Pseudomonas putida ppsD (Non-ribosomal siderophore peptide synthetase)

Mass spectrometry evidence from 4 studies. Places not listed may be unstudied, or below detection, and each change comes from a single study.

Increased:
* acetate vs glucose as carbon source, in Pseudomonas putida KT2440 wild-type strain cultures: 4.2x (n=3)
* evolved strain LSM1 vs parental strain JE3692, both in glucose minimal medium, in cells of engineered Pseudomonas putida KT2440 strains: 12x (n=4)
* 24 h vs 8 h in deepwell plates, in Pseudomonas putida KT2440 engineered strain 2595: quantified only in deepwell 24 h (n=3)
* acetate-evolved clone vs parental strain, both grown in 100 mM acetate, in genome-reduced Pseudomonas putida KT2440 SEM1.4 cells grown on acetate minimal medium: quantified only in Evolved clone (n=4)
* gacA E197K and fabB L77P double mutant vs parental strain, both grown in 100 mM acetate, in genome-reduced Pseudomonas putida KT2440 SEM1.4 cells grown on acetate minimal medium: quantified only in Double mutant (n=4)

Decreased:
* high sugar mixture vs glucose minimal medium, evolved strain LSM1, in cells of engineered Pseudomonas putida KT2440 strains: 3.9x (n=4)